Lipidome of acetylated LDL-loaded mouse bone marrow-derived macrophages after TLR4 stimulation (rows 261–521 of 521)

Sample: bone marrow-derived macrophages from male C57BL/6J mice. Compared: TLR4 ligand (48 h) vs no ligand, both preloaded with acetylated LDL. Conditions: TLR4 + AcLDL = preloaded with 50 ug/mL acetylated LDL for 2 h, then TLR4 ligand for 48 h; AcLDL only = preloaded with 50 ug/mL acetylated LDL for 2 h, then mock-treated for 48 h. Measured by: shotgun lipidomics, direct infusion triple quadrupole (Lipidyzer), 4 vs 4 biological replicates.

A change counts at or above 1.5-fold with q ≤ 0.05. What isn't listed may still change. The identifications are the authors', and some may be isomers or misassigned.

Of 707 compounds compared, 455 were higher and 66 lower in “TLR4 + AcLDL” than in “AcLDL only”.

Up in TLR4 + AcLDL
Molecule,Fold change,Same direction in
TG 14:1_36:1,8-fold,4/4
TG 18:1_36:6,7.9-fold,4/4
TG 18:2_36:6,7.9-fold,4/4
TG 16:0_33:3,7.9-fold,4/4
TG 18:2_37:0,7.9-fold,4/4
TG 18:1_34:1,7.8-fold,4/4
TG 20:2_32:1,7.7-fold,4/4
TG 16:1_36:1,7.7-fold,4/4
TG 18:1_38:5,7.7-fold,4/4
TG 18:1_38:7,7.7-fold,4/4
TG 18:3_38:3,7.7-fold,4/4
TG 17:0_34:2,7.6-fold,4/4
TG 20:4_36:2,7.6-fold,4/4
TG 18:3_36:1,7.6-fold,4/4
TG 22:5_36:4,7.6-fold,4/4
TG 18:1_40:7,7.5-fold,4/4
TG 18:2_35:2,7.5-fold,4/4
TG 18:0_34:4,7.5-fold,4/4
TG 20:0_32:3,7.4-fold,4/4
TG 20:1_34:3,7.4-fold,4/4
TG 16:0_40:7,7.4-fold,4/4
TG 20:2_32:2,7.3-fold,4/4
TG 20:4_33:2,7.2-fold,4/4
TG 20:5_36:2,7.2-fold,4/4
TG 16:1_35:3,7.2-fold,4/4
TG 20:2_36:4,7.2-fold,4/4
TG 18:1_29:1,7.1-fold,4/4
TG 18:2_38:4,7.1-fold,4/4
TG 16:1_33:1,7.1-fold,4/4
TG 22:5_34:2,7.1-fold,4/4
TG 20:3_38:5,7.1-fold,4/4
TG 18:1_31:1,7-fold,4/4
TG 16:0_36:6,7-fold,4/4
TG 16:0_38:5,6.9-fold,4/4
TG 16:1_35:1,6.9-fold,4/4
TG 22:6_38:5,6.8-fold,4/4
TG 18:0_36:5,6.8-fold,4/4
TG 16:1_34:0,6.8-fold,4/4
TG 20:4_38:3,6.7-fold,4/4
TG 22:5_36:3,6.7-fold,4/4
TG 15:0_30:0,6.7-fold,4/4
TG 20:3_32:0,6.6-fold,4/4
TG 18:1_29:0,6.6-fold,4/4
TG 14:0_36:2,6.6-fold,4/4
TG 16:1_38:2,6.6-fold,4/4
TG 22:6_32:0,6.5-fold,4/4
TG 18:2_35:1,6.5-fold,4/4
TG 22:5_30:0,6.5-fold,4/4
TG 20:4_35:1,6.4-fold,4/4
TG 16:1_31:0,6.4-fold,4/4
TG 22:6_36:2,6.3-fold,4/4
TG 18:2_40:6,6.2-fold,4/4
TG 16:1_33:0,6.1-fold,4/4
TG 16:0_30:0,6.1-fold,4/4
TG 20:1_32:2,6-fold,4/4
TG 15:0_34:1,6-fold,4/4
TG 18:1_36:2,6-fold,4/4
TG 18:0_38:7,6-fold,4/4
TG 16:0_31:1,6-fold,4/4
TG 17:0_34:1,5.9-fold,4/4
TG 14:0_38:4,5.9-fold,4/4
TG 16:0_29:0,5.9-fold,4/4
TG 14:0_32:0,5.9-fold,4/4
TG 20:3_36:2,5.9-fold,4/4
TG 20:2_34:2,5.8-fold,4/4
TG 18:2_33:1,5.8-fold,4/4
TG 18:0_32:2,5.8-fold,4/4
TG 16:0_34:1,5.8-fold,4/4
TG 20:4_33:1,5.7-fold,4/4
TG 18:2_37:3,5.7-fold,4/4
TG 15:0_36:2,5.6-fold,4/4
TG 18:0_36:4,5.6-fold,4/4
TG 18:1_40:1,5.5-fold,4/4
TG 18:1_32:0,5.5-fold,4/4
TG 18:2_31:0,5.4-fold,4/4
TG 20:2_36:3,5.4-fold,4/4
TG 18:1_35:1,5.3-fold,4/4
CE 12:0,5.3-fold,4/4
CE 14:1,5.2-fold,4/4
TG 18:2_34:6,5.2-fold,4/4
TG 18:0_38:6,5.2-fold,4/4
TG 18:2_37:2,5.2-fold,4/4
TG 18:2_33:0,5.2-fold,4/4
TG 16:0_36:2,5.1-fold,4/4
TG 20:1_36:4,5.1-fold,4/4
TG 18:1_40:6,5.1-fold,4/4
TG 18:1_34:6,5.1-fold,4/4
TG 18:2_38:3,5-fold,4/4
TG 18:2_36:1,4.9-fold,4/4
TG 18:0_32:1,4.9-fold,4/4
TG 16:0_40:1,4.9-fold,4/4
TG 18:1_38:4,4.9-fold,4/4
TG 22:4_32:1,4.9-fold,4/4
TG 20:1_32:1,4.9-fold,4/4
TG 22:4_34:2,4.9-fold,4/4
TG 20:2_30:0,4.9-fold,4/4
TG 16:0_38:4,4.8-fold,4/4
TG 15:0_32:0,4.8-fold,4/4
TG 17:0_36:2,4.8-fold,4/4
TG 22:5_34:1,4.7-fold,4/4
TG 14:0_33:2,4.7-fold,4/4
TG 16:0_40:6,4.7-fold,4/4
TG 20:4_31:0,4.6-fold,4/4
TG 20:0_32:1,4.5-fold,4/4
TG 18:2_34:0,4.5-fold,4/4
TG 18:1_33:1,4.5-fold,4/4
TG 18:1_37:3,4.5-fold,4/4
TG 20:4_33:0,4.4-fold,4/4
TG 22:4_36:3,4.4-fold,4/4
TG 18:0_36:3,4.4-fold,4/4
TG 14:0_38:3,4.4-fold,4/4
TG 20:2_34:1,4.4-fold,4/4
TG 17:0_32:0,4.4-fold,4/4
TG 22:6_36:1,4.3-fold,4/4
TG 20:4_36:1,4.3-fold,4/4
TG 16:1_36:0,4.3-fold,4/4
TG 16:0_32:0,4.2-fold,4/4
TG 22:6_38:4,4.2-fold,4/4
TG 20:1_34:2,4.2-fold,4/4
TG 18:2_40:5,4.2-fold,4/4
TG 18:1_37:2,4.2-fold,4/4
TG 22:6_33:1,4.2-fold,4/4
TG 18:2_35:0,4.1-fold,4/4
TG 16:0_33:2,4.1-fold,4/4
TG 18:1_33:0,4.1-fold,4/4
TG 18:1_40:2,4.1-fold,4/4
TG 16:0_40:2,4.1-fold,4/4
TG 14:0_35:2,4.1-fold,4/4
TG 18:1_38:3,4.1-fold,4/4
TG 22:5_38:6,4-fold,4/4
TG 18:0_34:2,4-fold,4/4
TG 18:1_36:1,4-fold,4/4
TG 18:1_31:0,4-fold,4/4
TG 14:0_33:1,4-fold,4/4
TG 16:0_38:3,3.9-fold,4/4
TG 22:5_36:5,3.9-fold,4/4
TG 20:0_34:2,3.8-fold,4/4
TG 18:2_38:2,3.8-fold,4/4
TG 22:5_32:0,3.8-fold,4/4
TG 14:0_31:0,3.8-fold,4/4
TG 17:0_30:1,3.8-fold,4/4
TG 14:0_36:1,3.7-fold,4/4
TG 16:0_42:7,3.7-fold,4/4
TG 20:1_36:3,3.7-fold,4/4
TG 18:0_40:7,3.7-fold,4/4
TG 22:5_38:5,3.7-fold,4/4
TG 18:3_36:0,3.7-fold,4/4
TG 20:0_32:2,3.6-fold,4/4
TG 22:4_34:1,3.6-fold,4/4
TG 20:4_38:2,3.6-fold,4/4
TG 18:1_38:0,3.6-fold,4/4
TG 14:0_33:0,3.6-fold,4/4
TG 20:3_36:1,3.6-fold,4/4
TG 22:5_36:2,3.5-fold,4/4
TG 18:2_37:1,3.5-fold,4/4
TG 18:1_40:5,3.5-fold,4/4
TG 14:0_34:0,3.5-fold,4/4
TG 22:6_34:0,3.5-fold,4/4
TG 18:1_37:1,3.5-fold,4/4
TG 16:0_35:2,3.5-fold,4/4
TG 17:0_30:0,3.5-fold,4/4
TG 18:2_38:8,3.4-fold,4/4
TG 20:4_34:0,3.4-fold,4/4
TG 16:0_37:3,3.4-fold,4/4
TG 15:0_36:1,3.4-fold,4/4
TG 16:0_42:6,3.4-fold,4/4
TG 20:2_32:0,3.3-fold,4/4
TG 18:1_38:2,3.3-fold,4/4
TG 22:4_30:0,3.3-fold,4/4
TG 20:0_36:3,3.3-fold,4/4
TG 16:0_40:3,3.3-fold,4/4
TG 18:1_34:0,3.3-fold,4/4
TG 14:0_35:1,3.2-fold,4/4
TG 17:0_36:1,3.2-fold,4/4
TG 15:0_34:0,3.2-fold,4/4
TG 18:0_38:5,3.2-fold,4/4
TG 20:1_34:1,3.2-fold,4/4
TG 20:1_30:0,3.2-fold,4/4
TG 18:1_35:0,3.1-fold,4/4
TG 16:0_40:5,3.1-fold,4/4
TG 20:0_34:1,3.1-fold,4/4
TG 18:0_30:0,3.1-fold,4/4
TG 16:0_36:1,3.1-fold,4/4
DG 16:1_18:2,3-fold,4/4
TG 16:0_31:0,3-fold,4/4
TG 15:0_40:7,3-fold,4/4
TG 16:0_37:2,3-fold,4/4
TG 20:2_36:2,3-fold,4/4
TG 20:3_34:0,3-fold,4/4
TG 16:0_33:1,2.9-fold,4/4
TG 18:2_38:1,2.9-fold,4/4
TG 14:0_38:2,2.9-fold,4/4
TG 18:0_34:1,2.9-fold,4/4
TG 16:0_35:1,2.9-fold,4/4
TG 18:1_40:4,2.9-fold,4/4
TG 16:0_38:2,2.8-fold,4/4
DG 18:2_22:6,2.8-fold,4/4
Cer 18:1;O2/24:1,2.8-fold,4/4
TG 17:0_34:0,2.7-fold,4/4
TG 18:1_37:4,2.7-fold,4/4
TG 16:0_38:0,2.7-fold,4/4
TG 16:0_33:0,2.7-fold,4/4
TG 22:4_32:0,2.7-fold,4/4
TG 22:4_36:2,2.6-fold,4/4
TG 16:0_34:0,2.6-fold,4/4
TG 22:5_36:1,2.6-fold,4/4
TG 16:0_37:1,2.6-fold,4/4
Cer 18:1;O2/16:0,2.5-fold,4/4
Cer 18:1;O2/18:0,2.5-fold,4/4
TG 20:1_32:0,2.5-fold,4/4
Cer 18:1;O2/22:1,2.5-fold,4/4
TG 18:0_40:6,2.5-fold,4/4
TG 20:0_32:0,2.5-fold,4/4
TG 16:0_40:4,2.4-fold,4/4
Cer 18:0;O2/24:1,2.4-fold,4/4
TG 16:0_37:4,2.4-fold,4/4
TG 16:0_38:1,2.4-fold,4/4
TG 18:0_35:1,2.4-fold,4/4
TG 18:2_36:0,2.4-fold,4/4
TG 20:1_36:2,2.3-fold,4/4
TG 18:1_36:0,2.3-fold,4/4
TG 16:0_36:7,2.3-fold,4/4
TG 18:0_33:1,2.3-fold,4/4
TG 18:0_36:2,2.3-fold,4/4
DG 16:0_16:1,2.2-fold,4/4
FA 12:0,2.2-fold,4/4
TG 18:0_32:0,2.2-fold,4/4
TG 20:2_36:1,2.2-fold,4/4
TG 22:5_34:0,2.2-fold,4/4
TG 16:0_35:0,2.1-fold,4/4
TG 18:0_31:0,2.1-fold,4/4
Cer 18:1;O2/22:0,2.1-fold,4/4
TG 14:0_36:0,2.1-fold,4/4
DG 18:1_22:6,2-fold,4/4
TG 18:0_38:4,2-fold,4/4
Cer 18:0;O2/16:0,2-fold,4/4
TG 18:0_33:0,2-fold,4/4
FA 14:1,2-fold,4/4
Cer 18:1;O2/20:0,1.9-fold,4/4
Cer 18:1;O2/24:0,1.9-fold,4/4
TG 20:0_36:2,1.9-fold,4/4
Cer 18:1;O2/14:0,1.8-fold,4/4
DG 16:1_18:1,1.8-fold,4/4
FA 18:4,1.8-fold,4/4
TG 16:0_36:0,1.8-fold,4/4
TG 20:2_34:0,1.8-fold,4/4
TG 20:4_36:0,1.7-fold,4/4
PE 18:0/18:3,1.7-fold,4/4
TG 20:1_36:1,1.7-fold,4/4
Cer 18:0;O2/24:0,1.7-fold,4/4
DG 16:0_22:6,1.6-fold,4/4
CE 24:0,1.6-fold,4/4
DG 18:1_18:2,1.6-fold,4/4
Cer 18:0;O2/22:0,1.6-fold,4/4
FA 15:0,1.6-fold,4/4
FA 18:3,1.6-fold,4/4
TG 18:0_36:1,1.6-fold,4/4
TG 22:4_34:0,1.6-fold,4/4
TG 18:0_38:3,1.6-fold,4/4
FA 22:1,1.5-fold,4/4
TG 18:0_38:2,1.5-fold,4/4